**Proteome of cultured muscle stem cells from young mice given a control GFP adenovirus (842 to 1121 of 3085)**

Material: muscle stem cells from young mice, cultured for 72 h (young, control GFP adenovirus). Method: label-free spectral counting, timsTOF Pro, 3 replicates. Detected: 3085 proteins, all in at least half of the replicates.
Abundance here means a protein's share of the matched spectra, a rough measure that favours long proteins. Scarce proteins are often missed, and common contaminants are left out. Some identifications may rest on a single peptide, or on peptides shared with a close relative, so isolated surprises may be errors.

| gene | share (%) |
| --- | --- |
| Ftsj3 | 0.029 |
| Pdcd11 | 0.029 |
| Pdlim4 | 0.029 |
| Ube3a | 0.029 |
| Csnk2a2 | 0.029 |
| Nop2 | 0.029 |
| Arf5 | 0.029 |
| Rpl27 | 0.028 |
| Hmgb2 | 0.028 |
| Grsf1 | 0.028 |
| Srrt | 0.028 |
| Bop1 | 0.028 |
| Acadm | 0.028 |
| Srsf1 | 0.028 |
| Ndufs1 | 0.028 |
| Xpnpep1 | 0.028 |
| Nomo1 | 0.028 |
| Asah1 | 0.028 |
| Rpl19 | 0.028 |
| Ddx3y | 0.028 |
| Ilf2 | 0.028 |
| Rab14 | 0.028 |
| Anxa7 | 0.028 |
| C1qtnf3 | 0.028 |
| Ipo9 | 0.028 |
| Sec22b | 0.028 |
| Hspe1 | 0.028 |
| Lmod3 | 0.028 |
| Svil | 0.028 |
| Grb2 | 0.028 |
| Pin1 | 0.028 |
| Ehbp1l1 | 0.028 |
| Hprt1 | 0.028 |
| Dag1 | 0.028 |
| Mogs | 0.028 |
| Ncln | 0.028 |
| Dkc1 | 0.028 |
| Mypn | 0.028 |
| Trim16 | 0.028 |
| Coq9 | 0.028 |
| Ap3d1 | 0.028 |
| Golga3 | 0.028 |
| Plod3 | 0.028 |
| Gnai2 | 0.028 |
| Nup155 | 0.028 |
| Prpf6 | 0.027 |
| Cox15 | 0.027 |
| Tomm70 | 0.027 |
| Pcyox1 | 0.027 |
| Safb | 0.027 |
| Cops2 | 0.027 |
| Pdap1 | 0.027 |
| Ccar1 | 0.027 |
| Tcerg1 | 0.027 |
| Surf4 | 0.027 |
| Atp2b1 | 0.027 |
| Tomm34 | 0.027 |
| Cyb5b | 0.027 |
| Trip12 | 0.027 |
| Clasp1 | 0.027 |
| Wdr12 | 0.027 |
| Ppp1r12a | 0.027 |
| Cab39 | 0.027 |
| Pfkl | 0.027 |
| St13 | 0.027 |
| Vbp1 | 0.027 |
| Usp39 | 0.027 |
| Fbl | 0.027 |
| Clip1 | 0.027 |
| Hip1 | 0.027 |
| Mb | 0.027 |
| Bcar1 | 0.027 |
| Jsrp1 | 0.027 |
| Nup93 | 0.027 |
| Aco1 | 0.027 |
| Appl1 | 0.027 |
| Rab7a | 0.027 |
| Utp15 | 0.026 |
| Isg15 | 0.026 |
| Hspb8 | 0.026 |
| S100a10 | 0.026 |
| Eif3d | 0.026 |
| Rpl14 | 0.026 |
| Ablim1 | 0.026 |
| Colgalt1 | 0.026 |
| Atp1b3 | 0.026 |
| Inppl1 | 0.026 |
| Hk1 | 0.026 |
| Dnajb11 | 0.026 |
| Prmt5 | 0.026 |
| Pdha1 | 0.026 |
| Lpin3 | 0.026 |
| Cyb5r3 | 0.026 |
| Lrrc47 | 0.026 |
| Eci1 | 0.026 |
| Pcmt1 | 0.026 |
| Emc1 | 0.026 |
| Ncapd2 | 0.026 |
| Cops5 | 0.026 |
| Uchl3 | 0.026 |
| Lyar | 0.026 |
| Dnajc7 | 0.026 |
| Slc25a12 | 0.026 |
| Drg1 | 0.026 |
| Slc25a3 | 0.026 |
| Ap2b1 | 0.026 |
| Myl9 | 0.026 |
| Rpl18 | 0.026 |
| Dock7 | 0.026 |
| Nup54 | 0.025 |
| Lamc1 | 0.025 |
| Atl2 | 0.025 |
| Ssrp1 | 0.025 |
| Filip1 | 0.025 |
| Rad23b | 0.025 |
| Rbm39 | 0.025 |
| Cpt2 | 0.025 |
| Prdx3 | 0.025 |
| Xrcc5 | 0.025 |
| Tial1 | 0.025 |
| Son | 0.025 |
| Msi2 | 0.025 |
| Ythdf2 | 0.025 |
| Rhoa | 0.025 |
| Pacsin2 | 0.025 |
| Sgpl1 | 0.025 |
| Polr2a | 0.025 |
| Luc7l2 | 0.025 |
| Pes1 | 0.025 |
| Pfkm | 0.025 |
| Pnn | 0.025 |
| Cyfip1 | 0.025 |
| Map7d1 | 0.025 |
| Lrp1 | 0.025 |
| Pak2 | 0.025 |
| Cstf3 | 0.025 |
| Nup50 | 0.025 |
| Adss2 | 0.024 |
| Hnrnpdl | 0.024 |
| Atl3 | 0.024 |
| Ccdc47 | 0.024 |
| Utp20 | 0.024 |
| Prpf40a | 0.024 |
| Fkbp10 | 0.024 |
| Rpl22 | 0.024 |
| Rab11b | 0.024 |
| Nolc1 | 0.024 |
| Zc3h4 | 0.024 |
| Lmcd1 | 0.024 |
| Banf1 | 0.024 |
| Tubb4b | 0.024 |
| Aprt | 0.024 |
| Paics | 0.024 |
| Suclg2 | 0.024 |
| Ythdf3 | 0.024 |
| Asph | 0.024 |
| Rps19 | 0.024 |
| Ap2a2 | 0.024 |
| Twf1 | 0.024 |
| Psmb6 | 0.024 |
| Srprb | 0.024 |
| Eif3j1/Eif3j2 | 0.024 |
| Rcc1 | 0.024 |
| Dnm2 | 0.024 |
| Nup107 | 0.024 |
| Celf2 | 0.024 |
| Metap2 | 0.024 |
| Isyna1 | 0.024 |
| Zmpste24 | 0.024 |
| Nrbp1 | 0.024 |
| Hspa4l | 0.024 |
| Sorbs1 | 0.024 |
| Oxsr1 | 0.024 |
| Cbx5 | 0.024 |
| Pds5b | 0.024 |
| Dap3 | 0.024 |
| Ctsb | 0.024 |
| Psma3 | 0.024 |
| Prps2 | 0.024 |
| Marcks | 0.024 |
| Eif2b2 | 0.023 |
| Memo1 | 0.023 |
| Myom3 | 0.023 |
| Ppp2r2a | 0.023 |
| Specc1l | 0.023 |
| Ube2k | 0.023 |
| Erp44 | 0.023 |
| Acaca | 0.023 |
| Sorcs2 | 0.023 |
| Mprip | 0.023 |
| Ran | 0.023 |
| Tbc1d1 | 0.023 |
| Ptpn11 | 0.023 |
| Uba5 | 0.023 |
| Nol3 | 0.023 |
| Ddx27 | 0.023 |
| Api5 | 0.023 |
| Cycs | 0.023 |
| Rnmt | 0.023 |
| Lsm7 | 0.023 |
| Cbx1 | 0.023 |
| Hdac1 | 0.023 |
| Eif4e | 0.023 |
| Znf622 | 0.023 |
| Ech1 | 0.023 |
| Efl1 | 0.023 |
| Actg1 | 0.023 |
| Rbmxl1 | 0.023 |
| Arl1 | 0.023 |
| Arfgap2 | 0.023 |
| Arhgap1 | 0.023 |
| Spcs2 | 0.023 |
| Stam | 0.023 |
| Psma7 | 0.023 |
| Ddx46 | 0.022 |
| Itgb1bp2 | 0.022 |
| Gga2 | 0.022 |
| Rps23 | 0.022 |
| Map2k1 | 0.022 |
| Cdc16 | 0.022 |
| Sec13 | 0.022 |
| Morf4l1 | 0.022 |
| Dcps | 0.022 |
| Palmd | 0.022 |
| Srsf10 | 0.022 |
| Acaa1a | 0.022 |
| Snrpd3 | 0.022 |
| Pebp1 | 0.022 |
| Get3 | 0.022 |
| Sh3bgrl | 0.022 |
| Etfb | 0.022 |
| Sec63 | 0.022 |
| Faf2 | 0.022 |
| Basp1 | 0.022 |
| Kank2 | 0.022 |
| Mia3 | 0.022 |
| Tomm22 | 0.022 |
| Nifk | 0.022 |
| Csnk2b | 0.022 |
| Ddx42 | 0.022 |
| Aqr | 0.022 |
| Bpnt1 | 0.022 |
| Anp32a | 0.022 |
| Ppic | 0.022 |
| Yap1 | 0.022 |
| Lamb1 | 0.022 |
| Usp28 | 0.022 |
| Mrpl37 | 0.022 |
| Prepl | 0.022 |
| Sugt1 | 0.022 |
| Mycbp | 0.022 |
| Dnaja3 | 0.022 |
| Rps27 | 0.022 |
| Pea15 | 0.021 |
| Ilk | 0.021 |
| Cul7 | 0.021 |
| Tbcc | 0.021 |
| Igbp1 | 0.021 |
| Srpk1 | 0.021 |
| Skic8 | 0.021 |
| Hnrnpa0 | 0.021 |
| Dnajc8 | 0.021 |
| Pdcd5 | 0.021 |
| Snx5 | 0.021 |
| Nln | 0.021 |
| Igf2r | 0.021 |
| Clic1 | 0.021 |
| Mdh1 | 0.021 |
| Nhlrc2 | 0.021 |
| Rplp1 | 0.021 |
| Optn | 0.021 |
| Nit2 | 0.021 |
| Ubqln2 | 0.021 |
| Pmpca | 0.021 |
| Snw1 | 0.021 |
| Ppp6r3 | 0.021 |
| Lgals3 | 0.021 |
| Ranbp3 | 0.021 |
| Tpd52l2 | 0.021 |
| Elac2 | 0.021 |